# Homo sapiens INSM2, Insulinoma-associated protein 2 [Q96T92]

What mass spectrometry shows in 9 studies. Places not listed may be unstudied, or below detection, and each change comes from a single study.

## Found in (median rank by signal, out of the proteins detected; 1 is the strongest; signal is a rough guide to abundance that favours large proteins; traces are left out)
- D283 Med cells | #3200 of 9600 (1 study)
- SK-N-BE(2) cells | #3300 of 7600 (1 study)
- SH-SY5Y cells | #4100 of 8200 (4 studies, 3800 to 4400)
- medulloblastoma | #4400 of 7200 (1 study)
- KCNR cells | #5800 of 8700 (1 study)

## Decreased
- differentiated vs undifferentiated, wild type [human SH-SY5Y neuroblastoma cells]: 2.2× (n=3)
- etoposide-resistant WERI-ETOR vs parental WERI-RB1 [human WERI-RB1 retinoblastoma cells]: quantified only in WERI-RB1 (n=5)